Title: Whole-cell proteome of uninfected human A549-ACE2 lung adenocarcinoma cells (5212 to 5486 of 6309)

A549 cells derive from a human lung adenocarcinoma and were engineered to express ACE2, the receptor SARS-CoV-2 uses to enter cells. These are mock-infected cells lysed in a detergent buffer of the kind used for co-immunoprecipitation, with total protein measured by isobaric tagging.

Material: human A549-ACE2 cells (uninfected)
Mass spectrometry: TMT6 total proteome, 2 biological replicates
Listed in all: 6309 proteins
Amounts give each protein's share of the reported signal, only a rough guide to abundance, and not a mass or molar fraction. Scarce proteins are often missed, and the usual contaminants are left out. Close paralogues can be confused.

gene_name,name,abundance (ppm)
CXXC1,CXXC-type zinc finger protein 1,17
SMG5,Nonsense-mediated mRNA decay factor SMG5,17
TTC7A,Tetratricopeptide repeat protein 7A,17
PRKAG2,5'-AMP-activated protein kinase subunit gamma-2,17
DTX3L,E3 ubiquitin-protein ligase DTX3L,17
GNB2,Guanine nucleotide-binding protein G(I)/G(S)/G(T) subunit beta-2,17
PTGR3,Prostaglandin reductase 3,17
GPN3,GPN-loop GTPase 3,17
PLXNA1,Plexin-A1,17
ARMH3,Armadillo-like helical domain-containing protein 3,17
SDHAF1,"Succinate dehydrogenase assembly factor 1, mitochondrial",17
BAZ2B,Bromodomain adjacent to zinc finger domain protein 2B,17
RNF216,E3 ubiquitin-protein ligase RNF216,17
FBXO38,F-box only protein 38,17
SCAMP2,Secretory carrier-associated membrane protein 2,17
SUPT7L,STAGA complex 65 subunit gamma,17
PIK3CB,"Phosphatidylinositol 4,5-bisphosphate 3-kinase catalytic subunit beta isoform",17
SF3B4,Splicing factor 3B subunit 4,17
ARL6IP4,ADP-ribosylation factor-like protein 6-interacting protein 4,17
NPR3,Atrial natriuretic peptide receptor 3,17
DPH1,2-(3-amino-3-carboxypropyl)histidine synthase subunit 1,17
RRP36,Ribosomal RNA processing protein 36 homolog,17
KAT5,Histone acetyltransferase KAT5,17
ARHGEF16,Rho guanine nucleotide exchange factor 16,17
SLC25A15,Mitochondrial ornithine transporter 1,17
ANAPC10,Anaphase-promoting complex subunit 10,17
UBE2A,Ubiquitin-conjugating enzyme E2 A,17
CERS5,Ceramide synthase 5,17
FAM133B,Protein FAM133B,17
KHK,Ketohexokinase,17
POP7,Ribonuclease P,17
BAG1,BAG family molecular chaperone regulator 1,17
HSPG2,Basement membrane-specific heparan sulfate proteoglycan core protein,17
HSD17B8,(3R)-3-hydroxyacyl-CoA dehydrogenase,17
PPP3R1,Calcineurin subunit B type 1,17
ATP6V0C,V-type proton ATPase proteolipid subunit,17
PPP1R12B,Protein phosphatase 1 regulatory subunit 12B,17
RALGAPA2,Ral GTPase-activating protein subunit alpha-2,17
WDR76,WD repeat-containing protein 76,17
ACOT13,Acyl-coenzyme A thioesterase 13,17
FER,Tyrosine-protein kinase Fer,17
ZNF146,Zinc finger protein OZF,17
EEF1AKMT2,EEF1A lysine methyltransferase 2,17
RAPGEF2,Cyclic nucleotide ras GEF,17
DHX40,Probable ATP-dependent RNA helicase DHX40,17
CCNA2,Cyclin-A2,17
NUBP2,Cytosolic Fe-S cluster assembly factor NUBP2,17
NSD1,"Histone-lysine N-methyltransferase, H3 lysine-36 specific",17
RSRC1,Serine/Arginine-related protein 53,17
ABHD17B,Alpha/beta hydrolase domain-containing protein 17B,17
C18orf32,UPF0729 protein C18orf32,17
GXYLT1,Glucoside xylosyltransferase 1,17
TAMM41,"Phosphatidate cytidylyltransferase, mitochondrial",17
RAP2C,Ras-related protein Rap-2c,17
RHOF,Rho-related GTP-binding protein RhoF,17
FILIP1,"Filamin A interacting protein 1, isoform CRA_c",17
TXNDC12,Thioredoxin domain-containing protein 12,17
SLC5A6,Sodium-dependent multivitamin transporter,17
GEMIN8,Gem-associated protein 8,17
WDR35,WD repeat-containing protein 35,17
PAN3,PAN2-PAN3 deadenylation complex subunit PAN3,17
A0A1B0GVI7,Aryl hydrocarbon receptor,17
RIC1,Guanine nucleotide exchange factor subunit RIC1,17
MBLAC2,Acyl-coenzyme A thioesterase MBLAC2,17
PTMS,Parathymosin,17
RBM7,"RNA binding motif protein 7, isoform CRA_c",17
ZMIZ1,Zinc finger MIZ domain-containing protein 1,17
TEP1,Telomerase protein component 1,16
SKA2,Spindle and kinetochore-associated protein 2,16
GTPBP3,"5-taurinomethyluridine-[tRNA] synthase subunit GTPB3, mitochondrial",16
INTS8,Integrator complex subunit 8,16
CSTB,Cystatin-B,16
RFX1,MHC class II regulatory factor RFX1,16
DPYSL5,Dihydropyrimidinase-related protein 5,16
TESC,Calcineurin B homologous protein 3,16
PTPN13,Tyrosine-protein phosphatase non-receptor type 13,16
hCG_2039566,Histone H2A,16
ZDHHC13,Palmitoyltransferase ZDHHC13,16
PHLDA3,Pleckstrin homology-like domain family A member 3,16
TXNDC11,Thioredoxin domain-containing protein 11,16
FBXO4,F-box only protein 4,16
MAN1A2,"Mannosyl-oligosaccharide 1,2-alpha-mannosidase IB",16
POLR2G,DNA-directed RNA polymerase II subunit RPB7,16
MIS18A,Protein Mis18-alpha,16
PRKAR1B,cAMP-dependent protein kinase type I-beta regulatory subunit,16
DSCC1,Sister chromatid cohesion protein DCC1,16
NFIB,Nuclear factor 1,16
STEAP1,STEAP1 protein,16
NFKBIB,NF-kappa-B inhibitor beta,16
CLDND1,Claudin domain-containing protein 1,16
SNX33,Sorting nexin-33,16
LTBR,Tumor necrosis factor receptor superfamily member 3,16
TMEM131,Transmembrane protein 131,16
SLC9A6,Sodium/hydrogen exchanger 6,16
ENDOG,"Endonuclease G, mitochondrial",16
NAGPA,N-acetylglucosamine-1-phosphodiester alpha-N-acetylglucosaminidase,16
RNF41,E3 ubiquitin-protein ligase NRDP1,16
ABL2,Tyrosine-protein kinase ABL2,16
LRRC8D,Volume-regulated anion channel subunit LRRC8D,16
MON1B,Vacuolar fusion protein MON1 homolog B,16
PTPN14,Tyrosine-protein phosphatase non-receptor type 14,16
IRAK4,Interleukin-1 receptor-associated kinase 4,16
PFDN6,Prefoldin subunit 6,16
CCNC,Cyclin-C,16
TRMT2A,tRNA (uracil-5-)-methyltransferase homolog A,16
BMP2K,BMP-2-inducible protein kinase,16
WDR45,WD repeat domain phosphoinositide-interacting protein 4,16
DPH6,ATP-binding domain-containing protein 4,16
ALDH1A3,Retinaldehyde dehydrogenase 3,16
SMAP2,Stromal membrane-associated protein 2,16
SEC14L2,SEC14-like protein 2,16
CAMKK2,Calcium/calmodulin-dependent protein kinase kinase 2,16
BRF1,Transcription factor IIIB 90 kDa subunit,16
CNBP,CCHC-type zinc finger nucleic acid binding protein,16
CIR1,Corepressor interacting with RBPJ 1,16
CCNYL1,Cyclin-Y-like protein 1,16
RAB3B,Ras-related protein Rab-3B,16
NDUFB8,"NADH dehydrogenase [ubiquinone] 1 beta subcomplex subunit 8, mitochondrial",16
LAGE3,EKC/KEOPS complex subunit LAGE3,16
RING1,E3 ubiquitin-protein ligase RING1,16
GATAD1,GATA zinc finger domain-containing protein 1,16
GEMIN6,Gem-associated protein 6,16
CRYL1,"Crystallin, lambda 1, isoform CRA_c",16
SORL1,Sortilin-related receptor,16
EXTL3,Exostosin-like 3,16
CEP44,Centrosomal protein of 44 kDa,16
TMEM63B,Mechanosensitive cation channel TMEM63B,16
MBNL1,Muscleblind-like protein 1,16
PDK3,"[Pyruvate dehydrogenase (acetyl-transferring)] kinase isozyme 3, mitochondrial",16
UGT1A9,UDP-glucuronosyltransferase 1A9,16
CCDC14,Coiled-coil domain-containing protein 14,16
TYSND1,Peroxisomal leader peptide-processing protease,16
ALKBH4,Alpha-ketoglutarate-dependent dioxygenase alkB homolog 4,16
IGSF8,Immunoglobulin superfamily member 8,16
LIX1L,LIX1-like protein,16
TMEM160,Transmembrane protein 160,16
ALG6,"Dolichyl pyrophosphate Man9GlcNAc2 alpha-1,3-glucosyltransferase",16
MTCL2,Microtubule cross-linking factor 2,16
TDRD7,Tudor domain-containing protein 7,16
RNF220,E3 ubiquitin-protein ligase RNF220,16
RMND5A,E3 ubiquitin-protein transferase RMND5A,16
TMEM267,Transmembrane protein 267,16
HOMER3,Homer protein homolog 3,16
KIFAP3,Kinesin-associated protein 3,16
DDX3Y,ATP-dependent RNA helicase DDX3Y,16
RAB15,Ras-related protein Rab-15,16
SUMO2,Small ubiquitin-related modifier 2,16
TPPP3,Tubulin polymerization-promoting protein family member 3,16
OMA1,"Metalloendopeptidase OMA1, mitochondrial",16
ZFP36L2,mRNA decay activator protein ZFP36L2,16
TAB2,TGF-beta-activated kinase 1 and MAP3K7-binding protein 2,16
WDR7,WD repeat-containing protein 7,16
HDAC7,Histone deacetylase,15
ZMYM1,Zinc finger MYM-type protein 1,15
ERRFI1,ERBB receptor feedback inhibitor 1,15
FBXL18,F-box/LRR-repeat protein 18,15
TMEM177,Transmembrane protein 177,15
ZBTB33,Transcriptional regulator Kaiso,15
MB21D2,Nucleotidyltransferase MB21D2,15
TXNDC17,Thioredoxin domain-containing protein 17,15
A0A3B3ITR4,Krev interaction trapped protein 1,15
NOL4L,Nucleolar protein 4-like,15
OARD1,ADP-ribose glycohydrolase OARD1,15
TEPSIN,AP-4 complex accessory subunit Tepsin,15
WASHC2A,WASH complex subunit 2A,15
BTBD1,BTB/POZ domain-containing protein 1,15
TFDP1,Transcription factor Dp-1,15
MSL3,Male-specific lethal 3 homolog,15
RGS20,Regulator of G-protein signaling 20,15
ACOT8,Acyl-coenzyme A thioesterase 8,15
DDA1,DET1- and DDB1-associated protein 1,15
VAMP4,Vesicle-associated membrane protein 4,15
ATP11B,Phospholipid-transporting ATPase IF,15
KCNAB2,K(+) channel subunit beta-2,15
RAMACL,RNA guanine-N7 methyltransferase-activating subunit-like protein,15
BUD31,Protein BUD31 homolog,15
STARD3,StAR-related lipid transfer protein 3,15
CCDC174,Coiled-coil domain-containing protein 174,15
ITFG2,KICSTOR complex protein ITFG2,15
RHOT1,Mitochondrial Rho GTPase 1,15
UBTD2,Ubiquitin domain-containing protein 2,15
CLK2,Dual-specificity protein kinase CLK2,15
CDC45,Cell division control protein 45 homolog,15
TTYH3,Protein tweety homolog 3,15
TMEM165,Putative divalent cation/proton antiporter TMEM165,15
RANBP6,Ran-binding protein 6,15
EPHX2,Bifunctional epoxide hydrolase 2,15
KMT2B,[Histone H3]-lysine(4) N-trimethyltransferase,15
CDK8,Cyclin-dependent kinase 8,15
CTH,Cystathionine gamma-lyase,15
COQ3,"Ubiquinone biosynthesis O-methyltransferase, mitochondrial",15
ANKRD54,Ankyrin repeat domain-containing protein 54,15
CELSR1,Cadherin EGF LAG seven-pass G-type receptor 1,15
CIAO2A,Cytosolic iron-sulfur assembly component 2A,15
NAA40,N-alpha-acetyltransferase 40,15
GK,Glycerol kinase,15
CHMP4C,Charged multivesicular body protein 4c,15
ST7,Suppressor of tumorigenicity 7 protein,15
MECP2,Methyl-CpG-binding protein 2,15
hCG_1984214,"HCG1984214, isoform CRA_a",15
GID4,Glucose-induced degradation protein 4 homolog,15
PSMC3IP,Homologous-pairing protein 2 homolog,15
VRK3,Inactive serine/threonine-protein kinase VRK3,15
C2orf69,Mitochondrial protein C2orf69,15
YES1,Tyrosine-protein kinase,15
CROCC,Rootletin,15
TRIM9,E3 ubiquitin-protein ligase TRIM9,15
DDTL,D-dopachrome decarboxylase-like protein,15
LXN,Latexin,15
USP43,Ubiquitin carboxyl-terminal hydrolase 43,15
PDCD6,Programmed cell death protein 6,15
HINT2,Adenosine 5'-monophosphoramidase HINT2,15
CLNS1A,Methylosome subunit pICln,15
NEO1,Neogenin,15
GET1-SH3BGR,Guided entry of tail-anchored proteins factor 1,15
NTHL1,Endonuclease III-like protein 1,15
PURB,Transcriptional regulator protein Pur-beta,15
SOWAHC,Ankyrin repeat domain-containing protein SOWAHC,15
PEX16,Peroxisomal membrane protein PEX16,15
COL4A2,Collagen alpha-2(IV) chain,15
TAF9,Transcription initiation factor TFIID subunit 9,15
ASAP2,"Arf-GAP with SH3 domain, ANK repeat and PH domain-containing protein 2",14
ATM,Serine-protein kinase ATM,14
UAP1L1,UDP-N-acetylhexosamine pyrophosphorylase-like protein 1,14
ZNF277,Zinc finger protein 277,14
PPP1R9A,Neurabin-1,14
S100P,Protein S100-P,14
METTL1,tRNA (guanine-N(7)-)-methyltransferase,14
COQ8A,"Atypical kinase COQ8A, mitochondrial",14
CHDH,"Choline dehydrogenase, mitochondrial",14
BTBD2,BTB/POZ domain-containing protein 2,14
OBSL1,Obscurin-like protein 1,14
TYMP,Thymidine phosphorylase,14
TRIML2,Probable E3 ubiquitin-protein ligase TRIML2,14
R3HCC1,R3H and coiled-coil domain-containing protein 1,14
LMF1,Lipase maturation factor 1,14
MRPL34,"39S ribosomal protein L34, mitochondrial",14
TMSB10,Thymosin beta-10,14
TMEM19,Transmembrane protein 19,14
ABITRAM,Protein Abitram,14
AGFG2,Arf-GAP domain and FG repeat-containing protein 2,14
IRS1,Insulin receptor substrate 1,14
KIRREL1,Kin of IRRE-like protein 1,14
POGK,Pogo transposable element with KRAB domain,14
TMEM223,Transmembrane protein 223,14
FBLN1,Fibulin-1,14
SEC61A2,Protein transport protein Sec61 subunit alpha isoform 2,14
PEA15,Astrocytic phosphoprotein PEA-15,14
MBD1,Methyl-CpG-binding domain protein 1,14
POP5,Ribonuclease P/MRP protein subunit POP5,14
TDRP,Testis development-related protein,14
RNF141,RING finger protein 141,14
AGA,N(4)-(beta-N-acetylglucosaminyl)-L-asparaginase,14
SLC35A4,SLC35A4 upstream open reading frame protein,14
TSR2,Pre-rRNA-processing protein TSR2 homolog,14
LRRC58,Leucine-rich repeat-containing protein 58,14
BICD1,BICD1 protein,14
SFT2D2,Vesicle transport protein SFT2B,14
HPS5,BLOC-2 complex member HPS5,14
IFT88,Intraflagellar transport protein 88 homolog,14
TMEM185B,Transmembrane protein 185B,14
TGFB1,Transforming growth factor beta,14
SPOUT1,28S rRNA (uridine-N(3))-methyltransferase,14
TUBB4A,Tubulin beta-4A chain,14
KLHDC2,Kelch domain-containing protein 2,14
DAB2IP,Disabled homolog 2-interacting protein,14
CENPU,Centromere protein U,14
ABRAXAS2,BRISC complex subunit Abraxas 2,14
CKAP2L,Cytoskeleton-associated protein 2-like,14
IQSEC1,IQ motif and SEC7 domain-containing protein 1,14
MT-ND5,NADH-ubiquinone oxidoreductase chain 5,14
AMACR,Alpha-methylacyl-CoA racemase,14
MTHFSD,Methenyltetrahydrofolate synthase domain-containing protein,13
PPP1R14A,Protein phosphatase 1 regulatory subunit 14A,13
ZNF24,Zinc finger protein 24,13